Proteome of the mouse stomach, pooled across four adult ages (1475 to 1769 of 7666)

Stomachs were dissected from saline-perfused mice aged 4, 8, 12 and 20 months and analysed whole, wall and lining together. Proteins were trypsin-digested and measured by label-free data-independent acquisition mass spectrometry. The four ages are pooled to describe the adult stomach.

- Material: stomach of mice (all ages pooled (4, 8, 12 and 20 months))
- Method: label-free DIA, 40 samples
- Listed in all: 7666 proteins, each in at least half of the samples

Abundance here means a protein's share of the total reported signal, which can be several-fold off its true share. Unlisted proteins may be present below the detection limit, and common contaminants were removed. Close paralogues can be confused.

rank,gene,protein_name,amount (ppm),seen_in
1475,Chil3,Chitinase-like protein 3,76,39/40
1476,Csnk2a1,Casein kinase II subunit alpha,75,40/40
1477,U2af2,Splicing factor U2AF 65 kDa subunit,75,40/40
1478,Eif3d,Eukaryotic translation initiation factor 3 subunit D,75,40/40
1479,Tmx1,Thioredoxin-related transmembrane protein 1,75,40/40
1480,Phpt1,14 kDa phosphohistidine phosphatase,75,40/40
1481,Ewsr1,RNA-binding protein EWS,75,40/40
1482,Tjp2,Tight junction protein 2,75,40/40
1483,Akr1c12,Aldo-keto reductase a,75,40/40
1484,Ctsz,Cathepsin Z,75,40/40
1485,Cela2a,Chymotrypsin-like elastase family member 2A,75,36/40
1486,Rab3a,Ras-related protein Rab-3A,75,40/40
1487,Tm9sf2,Transmembrane 9 superfamily member 2,74,40/40
1488,Iqgap2,Ras GTPase-activating-like protein IQGAP2,74,40/40
1489,Pycard,Apoptosis-associated speck-like protein containing a CARD,74,40/40
1490,Mcu,"Calcium uniporter protein, mitochondrial",74,40/40
1491,Crk,Adapter molecule crk,74,40/40
1492,Rfk,Riboflavin kinase,74,40/40
1493,Iars1,"Isoleucine--tRNA ligase, cytoplasmic",74,40/40
1494,Btf3l4,Transcription factor BTF3 homolog 4,74,40/40
1495,Prrc1,Protein PRRC1,74,40/40
1496,Ppp1r14a,Protein phosphatase 1 regulatory subunit 14A,74,40/40
1497,Lamp2,Lysosome-associated membrane glycoprotein 2,74,40/40
1498,Cox20,"Cytochrome c oxidase assembly protein COX20, mitochondrial",74,40/40
1499,Nudt5,ADP-sugar pyrophosphatase,74,40/40
1500,Mettl26,Methyltransferase-like 26,74,40/40
1501,Arpin,Arpin,74,40/40
1502,Dmd,Dystrophin,74,40/40
1503,Mrc1,Macrophage mannose receptor 1,74,40/40
1504,Dag1,Dystroglycan 1,74,40/40
1505,Tmsb10,Thymosin beta-10,74,40/40
1506,Apoa4,Apolipoprotein A-IV,74,40/40
1507,Bag2,BAG family molecular chaperone regulator 2,74,40/40
1508,Atp1b3,Sodium/potassium-transporting ATPase subunit beta-3,74,40/40
1509,Nup214,Nuclear pore complex protein Nup214,73,40/40
1510,Comt,Catechol O-methyltransferase,73,40/40
1511,Col1a1,Collagen alpha-1(I) chain,73,40/40
1512,Cav2,Caveolin-2,73,40/40
1513,Tbc1d8b,TBC1 domain family member 8B,73,40/40
1514,Abce1,ATP-binding cassette sub-family E member 1,73,40/40
1515,Ly6d,Lymphocyte antigen 6D,73,40/40
1516,Ugt1a6,UDP-glucuronosyltransferase 1A6,73,40/40
1517,Fhl2,Four and a half LIM domains protein 2,73,39/40
1518,Cbx3,Chromobox protein homolog 3,73,40/40
1519,Pura,Transcriptional activator protein Pur-alpha,73,40/40
1520,Kgd4,Alpha-ketoglutarate dehydrogenase component 4,73,40/40
1521,Galnt7,N-acetylgalactosaminyltransferase 7,73,40/40
1522,Pafah1b3,Platelet-activating factor acetylhydrolase IB subunit alpha1,73,40/40
1523,Tmem43,Transmembrane protein 43,73,40/40
1524,Ergic1,Endoplasmic reticulum-Golgi intermediate compartment protein 1,73,40/40
1525,Pdcd6ip,Programmed cell death 6-interacting protein,72,40/40
1526,Fetub,Fetuin-B,72,40/40
1527,F11r,Junctional adhesion molecule A,72,40/40
1528,Lin7c,Protein lin-7 homolog C,72,40/40
1529,Celf1,CUGBP Elav-like family member 1,72,40/40
1530,Tapbp,Tapasin,72,40/40
1531,Rgs5,Regulator of G-protein signaling 5,72,40/40
1532,Cdv3,Protein CDV3,72,40/40
1533,Mtco1,Cytochrome c oxidase subunit 1,72,40/40
1534,Lama4,Laminin subunit alpha-4,71,40/40
1535,Cab39,Calcium-binding protein 39,71,40/40
1536,Eif4a3,Eukaryotic initiation factor 4A-III,71,40/40
1537,Lgals3bp,Galectin-3-binding protein,71,40/40
1538,Tns3,Tensin-3,71,40/40
1539,Micos13,MICOS complex subunit MIC13,71,40/40
1540,Ddah2,Putative hydrolase DDAH2,71,40/40
1541,Ppp2r2a,Serine/threonine-protein phosphatase 2A 55 kDa regulatory subunit B alpha isoform,71,40/40
1542,Chmp2a,Charged multivesicular body protein 2a,71,40/40
1543,Ppp3ca,Protein phosphatase 3 catalytic subunit alpha,71,40/40
1544,Farsb,Phenylalanine--tRNA ligase beta subunit,71,40/40
1545,Tnpo1,Transportin-1,71,40/40
1546,Vwa8,von Willebrand factor A domain-containing protein 8,70,40/40
1547,Sh3gl1,Endophilin-A2,70,40/40
1548,Eppk1,Epiplakin,70,40/40
1549,Utrn,Utrophin,70,40/40
1550,Plxnb2,Plexin-B2,70,40/40
1551,Mpst,3-mercaptopyruvate sulfurtransferase,70,40/40
1552,Chdh,"Choline dehydrogenase, mitochondrial",70,40/40
1553,Aacs,Acetoacetyl-CoA synthetase,70,40/40
1554,Psmd8,26S proteasome non-ATPase regulatory subunit 8,70,40/40
1555,Ctrl,Chymopasin,70,34/40
1556,Nipsnap3b,Protein NipSnap homolog 3B,70,40/40
1557,Metap1,Methionine aminopeptidase 1,70,40/40
1558,Cbx1,Chromobox protein homolog 1,70,40/40
1559,Mt4,Metallothionein-4,70,40/40
1560,Slc25a35,Solute carrier family 25 member 35,69,40/40
1561,Fkbp5,Peptidyl-prolyl cis-trans isomerase FKBP5,69,40/40
1562,Lbr,Delta(14)-sterol reductase LBR,69,40/40
1563,Sar1b,Small COPII coat GTPase SAR1B,69,40/40
1564,Snx12,Sorting nexin-12,69,40/40
1565,Src,Proto-oncogene tyrosine-protein kinase Src,69,40/40
1566,Itpr3,"Inositol 1,4,5-trisphosphate-gated calcium channel ITPR3",69,40/40
1567,Pygl,"Glycogen phosphorylase, liver form",69,40/40
1568,Eif5,Eukaryotic translation initiation factor 5,69,40/40
1569,Samhd1,Deoxynucleoside triphosphate triphosphohydrolase SAMHD1,69,40/40
1570,Vma21,Vacuolar ATPase assembly integral membrane protein Vma21,69,39/40
1571,Cyp2c55,Cytochrome P450 2C55,69,40/40
1572,Ank3,Ankyrin-3,69,40/40
1573,Pdk3,"[Pyruvate dehydrogenase (acetyl-transferring)] kinase isozyme 3, mitochondrial",69,40/40
1574,Pakap,Paralemmin A kinase anchor protein,69,40/40
1575,Txnrd2,"Thioredoxin reductase 2, mitochondrial",69,40/40
1576,Elmo3,Engulfment and cell motility protein 3,69,40/40
1577,Opa3,Optic atrophy 3 protein homolog,69,40/40
1578,Rock1,Rho-associated protein kinase 1,69,40/40
1579,Spink5,"Serine peptidase inhibitor, Kazal type 5",68,40/40
1580,Sap18,Histone deacetylase complex subunit SAP18,68,40/40
1581,Dnajb11,DnaJ homolog subfamily B member 11,68,40/40
1582,mt-Co3,Cytochrome c oxidase subunit 3,68,40/40
1583,Stx6,Syntaxin-6,68,40/40
1584,Naxd,ATP-dependent (S)-NAD(P)H-hydrate dehydratase,68,40/40
1585,Tfg,TFG protein,68,40/40
1586,Ppid,Peptidyl-prolyl cis-trans isomerase D,68,40/40
1587,Sec23ip,SEC23-interacting protein,68,40/40
1588,Slc16a7,Monocarboxylate transporter 2,68,40/40
1589,Glrx5,"Glutaredoxin-related protein 5, mitochondrial",68,40/40
1590,Pnliprp2,Pancreatic lipase-related protein 2,68,40/40
1591,Eif1ax,"Eukaryotic translation initiation factor 1A, X-chromosomal",68,40/40
1592,Pdcd4,Programmed cell death protein 4,68,40/40
1593,Nomo1,BOS complex subunit NOMO1,67,40/40
1594,Atp6v0a1,V-type proton ATPase 116 kDa subunit a 1,67,40/40
1595,Srrm2,Serine/arginine repetitive matrix protein 2,67,40/40
1596,Iyd,Iodotyrosine deiodinase 1,67,40/40
1597,Gfm1,"Elongation factor G, mitochondrial",67,40/40
1598,Endod1,Endonuclease domain-containing 1 protein,67,40/40
1599,Rptn,Repetin,67,40/40
1600,Psmd6,26S proteasome non-ATPase regulatory subunit 6,67,40/40
1601,Fga,Fibrinogen alpha chain,67,40/40
1602,Rad23b,UV excision repair protein RAD23 homolog B,67,40/40
1603,Jph2,Junctophilin-2,67,40/40
1604,Mtnd1,NADH-ubiquinone oxidoreductase chain 1,67,40/40
1605,H2-K1,"H-2 class I histocompatibility antigen, K-B alpha chain",67,40/40
1606,Ruvbl2,RuvB-like 2,67,40/40
1607,Sf3b2,Splicing factor 3B subunit 2,67,40/40
1608,Eif3l,Eukaryotic translation initiation factor 3 subunit L,67,40/40
1609,Phf5a,PHD finger-like domain-containing protein 5A,67,40/40
1610,Sf3a1,Splicing factor 3A subunit 1,67,40/40
1611,Plbd1,Phospholipase B-like 1,67,40/40
1612,Pitrm1,"Presequence protease, mitochondrial",67,40/40
1613,Pdxk,Pyridoxal kinase,67,40/40
1614,Afg3l2,Mitochondrial inner membrane m-AAA protease component AFG3L2,67,40/40
1615,Nck1,SH2/SH3 adapter protein Nck1,67,40/40
1616,Srp68,Signal recognition particle subunit SRP68,67,40/40
1617,Carhsp1,Calcium-regulated heat stable protein 1,67,40/40
1618,Dtna,Dystrobrevin alpha,66,40/40
1619,Pnpo,Pyridoxine-5'-phosphate oxidase,66,40/40
1620,Vil1,Villin-1,66,40/40
1621,Fkbp3,Peptidyl-prolyl cis-trans isomerase FKBP3,66,40/40
1622,Fdxr,"NADPH:adrenodoxin oxidoreductase, mitochondrial",66,40/40
1623,Rab8b,Ras-related protein Rab-8B,66,40/40
1624,Ubqln2,Ubiquilin-2,66,40/40
1625,Kyat1,Kynurenine--oxoglutarate transaminase 1,66,40/40
1626,Ppif,"Peptidyl-prolyl cis-trans isomerase F, mitochondrial",66,40/40
1627,Rhot1,Mitochondrial Rho GTPase 1,66,40/40
1628,Iah1,Isoamyl acetate-hydrolyzing esterase 1 homolog,66,40/40
1629,Krtdap,Keratinocyte differentiation-associated protein,66,40/40
1630,Vps4b,Vacuolar protein sorting-associated protein 4B,66,40/40
1631,Nif3l1,NIF3-like protein 1,66,40/40
1632,Cse1l,Exportin-2,66,40/40
1633,Rab8a,Ras-related protein Rab-8A,66,40/40
1634,Mtdh,Protein LYRIC,66,40/40
1635,Coa3,"Cytochrome c oxidase assembly factor 3 homolog, mitochondrial",66,40/40
1636,Vamp8,Vesicle-associated membrane protein 8,66,40/40
1637,Anpep,Aminopeptidase N,66,40/40
1638,Sugt1,Protein SGT1 homolog,66,40/40
1639,U2surp,U2 snRNP-associated SURP motif-containing protein,65,40/40
1640,Slc12a7,Solute carrier family 12 member 7,65,40/40
1641,Krt20,"Keratin, type I cytoskeletal 20",65,40/40
1642,Mbnl2,Muscleblind-like protein 2,65,40/40
1643,Trappc3,Trafficking protein particle complex subunit 3,65,40/40
1644,Uba2,SUMO-activating enzyme subunit 2,65,40/40
1645,Chmp3,Charged multivesicular body protein 3,65,40/40
1646,Baiap2l1,BAR/IMD domain-containing adapter protein 2-like 1,65,40/40
1647,Tjp1,Tight junction protein 1,65,40/40
1648,Bola2,BolA-like protein 2,65,40/40
1649,Myo1a,Unconventional myosin-Ia,65,40/40
1650,Coasy,Bifunctional coenzyme A synthase,65,40/40
1651,Trappc9,Trafficking protein particle complex subunit 9,65,40/40
1652,Kpna4,Importin subunit alpha-3,65,40/40
1653,Add1,Alpha-adducin,64,40/40
1654,Oasl1,2'-5'-oligoadenylate synthase-like protein 1,64,40/40
1655,Gsdmd,Gasdermin-D,64,40/40
1656,Csnk1a1,Casein kinase I isoform alpha,64,40/40
1657,Ostf1,Osteoclast-stimulating factor 1,64,40/40
1658,Brd1,Bromodomain-containing protein 1,64,38/40
1659,Arfgef2,Brefeldin A-inhibited guanine nucleotide-exchange protein 2,64,40/40
1660,4931406C07Rik,RIKEN cDNA 4931406C07 gene,64,40/40
1661,Ubl5,Ubiquitin-like protein 5,64,40/40
1662,Map3k20,Mitogen-activated protein kinase kinase kinase 20,64,40/40
1663,Htatip2,Protein HTATIP2,64,40/40
1664,Gstz1,Maleylacetoacetate isomerase,64,40/40
1665,Col14a1,Collagen alpha-1(XIV) chain,64,40/40
1666,Lsm3,U6 snRNA-associated Sm-like protein LSm3,64,40/40
1667,Ctsh,Pro-cathepsin H,64,40/40
1668,Itga3,Integrin alpha-3,64,40/40
1669,Dhrs4,Dehydrogenase/reductase SDR family member 4,64,40/40
1670,Snx1,Sorting nexin-1,64,40/40
1671,Epb41l1,Band 4.1-like protein 1,64,40/40
1672,Chchd4,Mitochondrial intermembrane space import and assembly protein 40,64,40/40
1673,Lrpap1,Alpha-2-macroglobulin receptor-associated protein,64,40/40
1674,Dmbt1,Scavenger receptor cysteine-rich domain-containing protein DMBT1,64,40/40
1675,Tpp2,Tripeptidyl-peptidase 2,64,40/40
1676,Ccdc47,PAT complex subunit CCDC47,63,40/40
1677,Rab25,Ras-related protein Rab-25,63,40/40
1678,Hspb8,Heat shock protein beta-8,63,40/40
1679,Atp2b1,Plasma membrane calcium-transporting ATPase 1,63,40/40
1680,Pde12,"2',5'-phosphodiesterase 12",63,40/40
1681,Mtch1,Mitochondrial carrier homolog 1,63,40/40
1682,Myof,Myoferlin,63,40/40
1683,Sdf2l1,Stromal cell-derived factor 2-like protein 1,63,40/40
1684,Asl,Argininosuccinate lyase,63,40/40
1685,Blmh,Bleomycin hydrolase,63,40/40
1686,Emc2,ER membrane protein complex subunit 2,63,40/40
1687,Pmpcb,Mitochondrial-processing peptidase subunit beta,63,40/40
1688,Psmd7,26S proteasome non-ATPase regulatory subunit 7,63,40/40
1689,Pcmt1,Protein-L-isoaspartate(D-aspartate) O-methyltransferase,63,40/40
1690,Hspa4l,Heat shock 70 kDa protein 4L,63,40/40
1691,Trmt112,Multifunctional methyltransferase subunit TRM112-like protein,63,40/40
1692,FAM120A,Constitutive coactivator of PPAR-gamma-like protein 1,63,40/40
1693,Cryl1,Lambda-crystallin homolog,63,40/40
1694,Magoh/Magohb,Protein mago nashi homolog,63,40/40
1695,Hmgn2,Non-histone chromosomal protein HMG-17,63,40/40
1696,Epx,Eosinophil peroxidase,63,40/40
1697,Golgb1,"Golgi autoantigen, golgin subfamily b, macrogolgin 1",63,40/40
1698,Bag3,BAG family molecular chaperone regulator 3,63,40/40
1699,Psmd12,26S proteasome non-ATPase regulatory subunit 12,63,40/40
1700,Cmbl,Carboxymethylenebutenolidase homolog,63,40/40
1701,Dusp3,Dual specificity protein phosphatase 3,62,40/40
1702,Spcs1,Signal peptidase complex subunit 1,62,40/40
1703,Rps6ka3,Ribosomal protein S6 kinase alpha-3,62,40/40
1704,Dazap1,DAZ-associated protein 1,62,40/40
1705,Nop58,Nucleolar protein 58,62,40/40
1706,Opa1,"Dynamin-like GTPase OPA1, mitochondrial",62,40/40
1707,Ubqln1,Ubiquilin-1,62,40/40
1708,Ppp1r13b,Apoptosis-stimulating of p53 protein 1,62,40/40
1709,Lars1,"Leucine--tRNA ligase, cytoplasmic",62,40/40
1710,Cxadr,Coxsackievirus and adenovirus receptor homolog,62,40/40
1711,Eif3h,Eukaryotic translation initiation factor 3 subunit H,62,40/40
1712,Rcc2,Protein RCC2,62,40/40
1713,Isg20l2,Interferon-stimulated 20 kDa exonuclease-like 2,62,40/40
1714,Gmps,GMP synthase [glutamine-hydrolyzing],62,40/40
1715,H1-1,Histone H1.1,62,40/40
1716,Maoa,Amine oxidase [flavin-containing] A,62,40/40
1717,Cops4,COP9 signalosome complex subunit 4,62,40/40
1718,Tpk1,Thiamine pyrophosphokinase 1,62,40/40
1719,Efemp1,EGF-containing fibulin-like extracellular matrix protein 1,62,40/40
1720,Kpna6,Importin subunit alpha-7,62,40/40
1721,Septin6,Septin-6,61,40/40
1722,Tomm6,Mitochondrial import receptor subunit TOM6 homolog,61,40/40
1723,Nop56,Nucleolar protein 56,61,40/40
1724,Chmp5,Charged multivesicular body protein 5,61,40/40
1725,Ago2,Protein argonaute-2,61,40/40
1726,Cnp,"2',3'-cyclic-nucleotide 3'-phosphodiesterase",61,40/40
1727,Memo1,Protein MEMO1,61,40/40
1728,Hnrnpul1,Heterogeneous nuclear ribonucleoprotein U-like protein 1,61,40/40
1729,Pfdn1,Prefoldin subunit 1,61,40/40
1730,Sgpl1,Sphingosine-1-phosphate lyase 1,61,40/40
1731,Echdc1,Ethylmalonyl-CoA decarboxylase,61,40/40
1732,Ilf3,Interleukin enhancer-binding factor 3,61,40/40
1733,Tsc22d1,TSC22 domain family protein 1,61,40/40
1734,Epb41l2,Band 4.1-like protein 2,61,40/40
1735,Ist1,IST1 homolog,60,40/40
1736,Mybbp1a,Myb-binding protein 1A,60,40/40
1737,Gphn,Gephyrin,60,40/40
1738,Cystm1,Cysteine-rich and transmembrane domain-containing protein 1,60,40/40
1739,Ktn1,Kinectin,60,40/40
1740,Ldb3,LIM domain-binding protein 3,60,40/40
1741,Erap1,Endoplasmic reticulum aminopeptidase 1,60,40/40
1742,Ubxn1,UBX domain-containing protein 1,60,40/40
1743,Ddx21,Nucleolar RNA helicase 2,60,40/40
1744,Cisd2,CDGSH iron-sulfur domain-containing protein 2,60,40/40
1745,Dync1li1,Cytoplasmic dynein 1 light intermediate chain 1,60,40/40
1746,Srpra,Signal recognition particle receptor subunit alpha,60,40/40
1747,Supv3l1,"ATP-dependent RNA helicase SUPV3L1, mitochondrial",60,40/40
1748,H2-D1,"H-2 class I histocompatibility antigen, D-B alpha chain",60,40/40
1749,Trappc4,Trafficking protein particle complex subunit 4,60,40/40
1750,Snrpf,Small nuclear ribonucleoprotein F,60,40/40
1751,Khdrbs1,"KH domain-containing, RNA-binding, signal transduction-associated protein 1",60,40/40
1752,Pfkm,"ATP-dependent 6-phosphofructokinase, muscle type",60,40/40
1753,Snap23,Synaptosomal-associated protein 23,60,40/40
1754,Timm8b,Mitochondrial import inner membrane translocase subunit Tim8 B,60,40/40
1755,Hmgn3,High mobility group nucleosome-binding domain-containing protein 3,60,37/40
1756,Srsf5,Serine/arginine-rich splicing factor 5,60,40/40
1757,Sarnp,SAP domain-containing ribonucleoprotein,60,40/40
1758,Pnpla2,Patatin-like phospholipase domain-containing protein 2,60,40/40
1759,Alg5,Dolichyl-phosphate beta-glucosyltransferase,59,40/40
1760,Pacsin3,Protein kinase C and casein kinase II substrate protein 3,59,40/40
1761,Atad3a,ATPase family AAA domain-containing protein 3A,59,40/40
1762,Ppp5c,Serine/threonine-protein phosphatase 5,59,40/40
1763,Pdcd5,Programmed cell death protein 5,59,40/40
1764,Get3,ATPase GET3,59,40/40
1765,Galnt4,Polypeptide N-acetylgalactosaminyltransferase 4,59,40/40
1766,Cd2ap,CD2-associated protein,59,40/40
1767,Cars1,"Cysteine--tRNA ligase, cytoplasmic",59,40/40
1768,Cops8,COP9 signalosome complex subunit 8,59,40/40
1769,Ptgs1,Prostaglandin G/H synthase 1,59,40/40